## Uncharacterized protein (IFI35), Gallus gallus

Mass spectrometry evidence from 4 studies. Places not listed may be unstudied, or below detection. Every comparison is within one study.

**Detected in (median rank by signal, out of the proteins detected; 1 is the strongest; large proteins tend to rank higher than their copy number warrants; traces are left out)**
• midbrain: no. 1200 of 5800 (1 study)
• bursa of Fabricius (Gallus gallus with Reticuloendotheliosis virus): no. 2100 of 5600 (1 study)
• liver: no. 3300 of 5300 (1 study)
• chondrogenic micromass culture: no. 4000 of 5900 (1 study)

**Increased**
• day 15 vs day 1 of chondrogenic culture [chondrogenic micromass cultures from chicken embryonic limb bud chondroprogenitor cells]: 3.2× (n=3)
• day 6 vs day 1 of chondrogenic culture [chondrogenic micromass cultures from chicken embryonic limb bud chondroprogenitor cells]: 2.6× (n=3)